TMEM30A – Cell cycle control protein 50A in Homo sapiens (entries 1 to 245 of 736)

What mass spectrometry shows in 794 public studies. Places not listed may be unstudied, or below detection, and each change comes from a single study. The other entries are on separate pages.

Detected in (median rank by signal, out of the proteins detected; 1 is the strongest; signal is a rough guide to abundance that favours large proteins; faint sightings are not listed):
  induced hepatocytes: no. 490 of 5900 (1 study)
  blood: no. 520 of 3400 (1 study)
  pheochromocytoma cells: no. 560 of 3600 (1 study)
  temporal cortex: no. 640 of 4800 (2 studies, 510 to 760)
  feces (microbial community with Homo sapiens): no. 370 of 1600 (1 study)
  cerebral cortex: no. 710 of 5500 (5 studies, 340 to 1700)
  blood outgrowth endothelial cells: no. 880 of 8300 (1 study)
  blood neutrophils: no. 630 of 3800 (9 studies, middle half 410 to 740)
  MKN45 cells: no. 520 of 2400 (1 study)
  cardiac endothelial cells: no. 1100 of 8400 (1 study)
  pelvis: no. 930 of 5400 (1 study)
  valve interstitial cells: no. 1100 of 7600 (1 study)
  liver endothelial cells: no. 1200 of 8400 (1 study)
  substantia nigra: no. 720 of 3200 (4 studies, 500 to 1300)
  kidney endothelial cells: no. 1200 of 8500 (1 study)
  brainstem: no. 830 of 4000 (1 study)
  lung endothelial cells: no. 1200 of 8500 (1 study)
  brain endothelial cells: no. 1200 of 8500 (1 study)
  bronchoalveolar lavage fluid: no. 910 of 4600 (1 study)
  premotor cortex: no. 830 of 3700 (1 study)
  neutrophils: no. 750 of 2900 (5 studies, 450 to 930)
  vertebra: no. 1100 of 5700 (1 study)
  platelets: no. 900 of 3300 (6 studies, 510 to 1600)
  infected red blood cells (Plasmodium falciparum with Homo sapiens): no. 690 of 1900 (1 study)
  occipital artery: no. 1000 of 4200 (1 study)
  hippocampus: no. 1000 of 4100 (4 studies, 680 to 1600)
  hepatic stellate cells: no. 1300 of 6400 (1 study)
  vertebra bone marrow: no. 1200 of 5400 (1 study)
  Ewing sarcoma cells: no. 1400 of 7300 (1 study)
  pelvis bone marrow: no. 1200 of 5500 (1 study)
  cytotrophoblast progenitor cells: no. 930 of 2900 (1 study)
  aortic endothelial cells: no. 1400 of 6100 (2 studies, 1300 to 1400)
  HFE145 cells: no. 860 of 2400 (1 study)
  iPSC-derived neurons: no. 1500 of 6900 (5 studies, 810 to 2400)
  olfactory bulb: no. 1000 of 3300 (1 study)
  endothelial colony forming cells: no. 1700 of 8300 (1 study)
  NUGC-4 cells: no. 880 of 2300 (1 study)
  head and neck squamous cell carcinoma tumor: no. 1800 of 9200 (1 study)
  sputum: no. 950 of 2600 (1 study)
  Merkel cell carcinoma xenograft tumor (Homo sapiens with Mus musculus): no. 1900 of 11000 (1 study)
  SEM cells: no. 1700 of 8100 (1 study)
  CA1 region of hippocampus: no. 1400 of 5300 (1 study)
  placenta barrier model: no. 1600 of 7000 (1 study)
  sperm: no. 1300 of 4500 (6 studies, 1200 to 1900)
  HEL cells: no. 1400 of 5500 (1 study)
  H441 cells: no. 1700 of 7600 (3 studies, 1600 to 2700)
  temporal artery: no. 1300 of 4200 (1 study)
  3D bone model: no. 1100 of 3300 (1 study)
  cardiac organoids: no. 1600 of 6600 (1 study)
  middle temporal gyrus: no. 1100 of 3200 (1 study)
  low-density neutrophils: no. 1100 of 3200 (1 study)
  hippocampal graft (Homo sapiens with Mus musculus): no. 1800 of 7600 (1 study)
  MFM223 and MDA-MB-231 cells: no. 1700 of 6900 (1 study)
  prefrontal cortex: no. 1500 of 5000 (2 studies, 860 to 2100)
  cerebellum: no. 1300 of 3700 (3 studies, 500 to 1400)
  OCI-AML2 cells: no. 1500 of 5200 (2 studies, 800 to 2200)
  iPSC-derived midbrain dopaminergic neurons: no. 1700 of 6800 (2 studies, 1500 to 1900)
  1BR3-hTERT cells: no. 1800 of 7400 (1 study)
  pancreatic islets: no. 1500 of 4700 (3 studies, 1000 to 2500)
  stratum corneum: no. 1300 of 3500 (1 study)
  Ramos cells: no. 1800 of 6600 (3 studies, 1400 to 3700)
  CD8+ CAR-T cells: no. 1800 of 6400 (1 study)
  perirhinal cortex: no. 1600 of 4900 (1 study)
  Flp-In T-REx 293 cells: no. 2000 of 8300 (1 study)
  temporal lobe: no. 1400 of 3800 (1 study)
  skin fibroblasts: no. 2000 of 7300 (2 studies, 1200 to 2700)
  exocrine pancreas: no. 1900 of 6700 (1 study)
  brain: no. 1600 of 4900 (4 studies, 800 to 1900)
  bladder cancer cell lines: no. 1600 of 4900 (1 study)
  frontal cortex: no. 1500 of 3900 (4 studies, 1100 to 2400)
  prostate cancer cells: no. 2300 of 9600 (1 study)
  IMR-90 cells: no. 2100 of 7500 (1 study)
  KM12SM cells: no. 2000 of 6700 (1 study)
  KM12C cells: no. 2000 of 6800 (1 study)
  induced neurons: no. 2000 of 6700 (4 studies, 1100 to 4000)
  RCC4 cells: no. 1900 of 6300 (1 study)
  Huh7 cells (Homo sapiens with MERS coronavirus): no. 2000 of 6900 (1 study)
  proximal tubular epithelial cells: no. 1900 of 6400 (1 study)
  HMy2.C1R cells: no. 2100 of 7700 (1 study)
  thrombus: no. 1000 of 1800 (2 studies, 820 to 1200)
  white matter: no. 1700 of 4700 (2 studies, 1400 to 1900)
  liver sinusoidal endothelial cells: no. 2000 of 6800 (1 study)
  PEO1 cells: no. 2000 of 6300 (1 study)
  BE(2)-C cells: no. 2100 of 7400 (1 study)
  NB1 cells: no. 2300 of 8300 (2 studies)
  skull: no. 1600 of 4200 (2 studies, 1200 to 2100)
  entorhinal cortex: no. 1700 of 4800 (1 study)
  neurons: no. 1900 of 5800 (1 study)
  sensorimotor cortex: no. 1400 of 3200 (1 study)
  astrocytes (Homo sapiens with Human immunodeficiency virus 1 with Severe acute respiratory syndrome coronavirus 2): no. 1900 of 5600 (1 study)
  blood platelets: no. 1300 of 2600 (4 studies, 980 to 2300)
  ovarian clear cell carcinoma cells: no. 2000 of 6100 (1 study)
  skin: no. 1900 of 5200 (3 studies, 1700 to 3700)
  cortical organoids: no. 1800 of 4900 (3 studies, 1600 to 2000)
  articular chondrocytes: no. 2200 of 7200 (1 study)
  retinal pigment epithelium: no. 2200 of 7100 (1 study)
  Huh7 cells (Homo sapiens with Severe acute respiratory syndrome coronavirus 2): no. 2200 of 7600 (1 study)
  dorsolateral prefrontal cortex: no. 1400 of 2800 (1 study)
  OV231 cells: no. 2200 of 7200 (1 study)
  Calu-3 cells: no. 2200 of 7400 (2 studies, 1800 to 2700)
  HUVEC: no. 2100 of 6500 (5 studies, 1300 to 3300)
  Huh7 cells: no. 2200 of 7400 (9 studies, middle half 2200 to 2900)
  glioblastoma primary cells: no. 1500 of 3200 (1 study)
  iPSC-derived cortical neurons: no. 2000 of 5500 (2 studies, 880 to 3000)
  endothelial cells: no. 1700 of 4300 (1 study)
  iPSC-derived cardioids: no. 1800 of 4600 (1 study)
  MDA-MB-435 cells: no. 1200 of 2000 (1 study)
  SK-MEL-28 cells: no. 2800 of 11000 (1 study)
  myotubes: no. 1900 of 4800 (1 study)
  interventricular septum: no. 2000 of 5400 (1 study)
  heart: no. 1800 of 4200 (1 study)
  T cells: no. 1800 of 4600 (4 studies, 1700 to 2600)
  leukemic stem/progenitor cells: no. 2400 of 7800 (1 study)
  ERα-CALUX cells: no. 1900 of 4700 (1 study)
  293T cells: no. 2400 of 7600 (1 study)
  Caco-2 cells: no. 2200 of 6300 (2 studies, 1600 to 2800)
  DLD-1 cells: no. 2600 of 8900 (3 studies, 1700 to 3100)
  kidney tubules: no. 1900 of 5000 (1 study)
  prostate tumor orthograft (Homo sapiens with Mus musculus): no. 1500 of 3100 (1 study)
  astrocytes (Homo sapiens with Severe acute respiratory syndrome coronavirus 2): no. 2100 of 5600 (1 study)
  monocyte-derived mature dendritic cells: no. 1700 of 3900 (1 study)
  double-positive cells: no. 2100 of 5800 (1 study)
  293T cells (Homo sapiens with Severe acute respiratory syndrome coronavirus 2): no. 2400 of 7600 (1 study)
  HLE-B3 cells: no. 1900 of 4600 (1 study)
  monocyte-derived macrophages: no. 2200 of 5800 (5 studies, 1300 to 2300)
  colon: no. 1900 of 4600 (4 studies, 1200 to 3700)
  dermal fibroblasts: no. 2200 of 5700 (8 studies, middle half 2000 to 2700)
  pancreatic cancer cell lines: no. 1700 of 3500 (1 study)
  AML cells: no. 2200 of 5800 (4 studies, 1600 to 2400)
  HCT-15 cells: no. 2200 of 5900 (2 studies, 1300 to 3200)
  coronary artery smooth muscle cells: no. 1800 of 3700 (2 studies, 1600 to 2000)
  kidney tubular epithelial cells: no. 2800 of 9200 (1 study)
  uterine fluid: no. 1400 of 2400 (1 study)
  A673 cells: no. 2200 of 5900 (2 studies, 2000 to 2500)
  fibroblasts (Homo sapiens with Human betaherpesvirus 5): no. 2400 of 6900 (1 study)
  thoracic aorta: no. 2400 of 6800 (1 study)
  coronary artery endothelial cells: no. 2000 of 4800 (1 study)
  CD4+ T cells: no. 2600 of 7700 (2 studies, 2500 to 2700)
  differentiated neural progenitor cells: no. 2300 of 5900 (1 study)
  COR-L24 cells: no. 2700 of 8500 (1 study)
  cultured cancer cells: no. 2700 of 8300 (1 study)
  MOLM-13 cells: no. 2600 of 7600 (2 studies, 2200 to 3000)
  monocytes: no. 1400 of 2300 (1 study)
  OVCAR-3 cells: no. 2800 of 8700 (2 studies, 2400 to 3100)
  gastric cancer cell lines: no. 2600 of 7500 (1 study)
  brain organoids (Homo sapiens with Oropouche virus): no. 2200 of 5200 (1 study)
  colorectal tumor: no. 2700 of 8000 (2 studies, 1600 to 3700)
  iPSC-derived neural cells: no. 2700 of 8300 (1 study)
  LX-2 cells: no. 2600 of 7300 (2 studies, 2000 to 3100)
  THP-1 cells: no. 2300 of 5900 (12 studies, middle half 2000 to 2700)
  EA.hy926 cells: no. 2700 of 7900 (2 studies, 2400 to 3000)
  microglia: no. 2600 of 7200 (1 study)
  astrocytes: no. 2300 of 5600 (1 study)
  amniotic fluid cells: no. 1600 of 2700 (1 study)
  Huh7 cells (Homo sapiens with SARS coronavirus): no. 2500 of 6500 (1 study)
  fibroblasts: no. 2600 of 7200 (2 studies, 2400 to 2800)
  MM.1S cells: no. 2300 of 5400 (7 studies, 1800 to 3900)
  monocyte-derived mature dendritic cells (Homo sapiens with Human alphaherpesvirus 1): no. 1900 of 3900 (1 study)
  MO3.13 cells: no. 1700 of 3200 (1 study)
  Calu-3 cells (Homo sapiens with Severe acute respiratory syndrome coronavirus 2): no. 2700 of 7400 (3 studies, 2600 to 3600)
  HEK293 cells: no. 2600 of 7100 (28 studies, middle half 2100 to 3400)
  telencephalic organoids: no. 2400 of 5900 (1 study)
  monocyte-derived mature dendritic cells (Homo sapiens with Human alphaherpesvirus 2): no. 1900 of 3900 (1 study)
  N/TERT-1 keratinocytes: no. 2600 of 6900 (1 study)
  DKFZ-BT40 cells: no. 2400 of 5600 (1 study)
  iPSC-derived retinal pigment epithelium: no. 2700 of 7600 (1 study)
  synovial fibroblasts: no. 2400 of 6000 (1 study)
  ARPE-19 cells: no. 2600 of 6600 (2 studies, 1900 to 3200)
  medulloblastoma tumor: no. 2900 of 8300 (1 study)
  OVSAHO cells: no. 2200 of 5000 (1 study)
  Mono-Mac-6 cells: no. 2500 of 6000 (1 study)
  neural progenitor cells: no. 2700 of 7300 (3 studies, 2700 to 2900)
  brain microvascular endothelial cells: no. 2300 of 5100 (4 studies, 1700 to 2800)
  dentate gyrus: no. 2200 of 4900 (1 study)
  skin organoid epidermis: no. 2700 of 7100 (1 study)
  esophagus: no. 2000 of 3800 (2 studies, 530 to 3500)
  peripheral blood AML blasts: no. 2400 of 5500 (1 study)
  T24 cells: no. 2800 of 7700 (2 studies, 2500 to 3200)
  SK-N-SH cells: no. 1900 of 3300 (1 study)
  SW1463 cells: no. 3000 of 8600 (1 study)
  gingival crevicular fluid (Homo sapiens with microbial community): no. 1600 of 2500 (1 study)
  brainstem organoids: no. 1800 of 3000 (1 study)
  mobilized peripheral blood CD34+ cells: no. 3000 of 8300 (1 study)
  HD-MB03 cells: no. 2100 of 4300 (2 studies, 2100 to 2200)
  pluripotent stem cell-derived neurons: no. 2100 of 4100 (1 study)
  MDA-MB-231 cells: no. 2400 of 5600 (21 studies, middle half 2000 to 2900)
  PL-21 cells: no. 2500 of 5700 (1 study)
  bone marrow mesenchymal stromal cells: no. 2300 of 4800 (2 studies, 1800 to 2700)
  VL-17A cells: no. 2600 of 6100 (1 study)
  cardiac fibroblasts: no. 2100 of 3900 (1 study)
  lung tumor: no. 2700 of 6600 (3 studies, 1500 to 3200)
  hTERT RPE-1 cells: no. 2800 of 7100 (3 studies, 1200 to 4100)
  QBI-293 cells: no. 2800 of 7000 (1 study)
  RD cells: no. 2900 of 7700 (2 studies, 2700 to 3200)
  TT cells: no. 3000 of 8100 (1 study)
  motor cortex: no. 1800 of 3000 (1 study)
  iPSC-derived macrophages: no. 2800 of 7200 (2 studies, 2800 to 2900)
  WM239A cells: no. 2800 of 7200 (1 study)
  lung microvascular endothelial cells: no. 2300 of 4600 (1 study)
  peripheral blood mononuclear cells: no. 2600 of 6100 (4 studies, 1500 to 2800)
  MV4-11 cells: no. 2700 of 6300 (6 studies, 1800 to 3400)
  AMO-1 cells: no. 2500 of 5300 (1 study)
  MelJuSo cells: no. 2800 of 6700 (1 study)
  iPSC-derived microglia: no. 2800 of 6700 (2 studies, 2400 to 3200)
  craniopharyngioma: no. 2000 of 3600 (1 study)
  OECM-1 cells: no. 2800 of 6700 (1 study)
  H460 cells: no. 2700 of 6500 (1 study)
  MEG-01 cells: no. 2900 of 7300 (2 studies, 1900 to 3900)
  NCI-H1568 cells: no. 2900 of 7200 (1 study)
  iPSC-derived astrocytes: no. 2800 of 6800 (3 studies, 1700 to 3400)
  VCaP cells: no. 2700 of 6300 (2 studies, 2600 to 2800)
  ovarian tumor: no. 3000 of 7700 (2 studies, 2300 to 3700)
  NCI-H2030 cells: no. 2600 of 5600 (2 studies, 1600 to 3500)
  HT-1080 cells: no. 3100 of 8200 (3 studies, 1700 to 3300)
  LS180 cells: no. 3600 of 11000 (1 study)
  transplanted colon organoids: no. 2800 of 6700 (1 study)
  NCI-H1975 cells: no. 3100 of 7900 (1 study)
  mature monocyte-derived dendritic cells (Homo sapiens with human herpesvirus 2): no. 2100 of 3800 (1 study)
  iPSC-derived neuronal cells: no. 3000 of 7600 (1 study)
  left ventricle: no. 2800 of 6700 (2 studies, 2800 to 2900)
  pancreatic neuroendocrine neoplasm: no. 2900 of 7000 (1 study)
  CD4+ CAR-T cells: no. 2500 of 5100 (1 study)
  T-REx-293 cells: no. 3300 of 8900 (1 study)
  AC16 cells: no. 2800 of 6500 (2 studies, 2700 to 2900)
  hepatocytes: no. 2400 of 4800 (4 studies, 2000 to 2900)
  neural stem cells: no. 3200 of 8400 (2 studies, 2300 to 4100)
  cancer-associated fibroblasts: no. 2900 of 6700 (2 studies, 1800 to 3900)
  internal thoracic artery endothelial cells: no. 1900 of 3000 (1 study)
  oral squamous cell carcinoma: no. 2400 of 4600 (1 study)
  adipose tissue mast cells: no. 1900 of 3000 (1 study)
  pancreatic cancer cells: no. 2800 of 6300 (3 studies, 2700 to 3300)
  midbrain organoids: no. 2800 of 6300 (1 study)
  HFF-1 cells: no. 3000 of 7200 (2 studies, 2600 to 3400)
  92-1 cells: no. 1900 of 2900 (1 study)
  bronchial epithelial cells (Homo sapiens with Severe acute respiratory syndrome coronavirus 2): no. 2600 of 5400 (1 study)
  LPS141 cells: no. 2900 of 6600 (1 study)
  OE33 cells: no. 2600 of 5500 (1 study)
  Ishikawa cells: no. 2600 of 5400 (2 studies, 2000 to 3200)
  breast tumor: no. 2300 of 4100 (1 study)
  bronchial epithelial cells: no. 2600 of 5500 (1 study)
  HAP1 cells: no. 3000 of 7100 (9 studies, middle half 2300 to 3300)
  iPSC-derived cardiomyocytes: no. 2900 of 6400 (4 studies, 2600 to 3000)
  A375R cells: no. 2700 of 5600 (1 study)
  high-grade glioma: no. 2400 of 4600 (1 study)
  skin mast cells: no. 1900 of 2900 (1 study)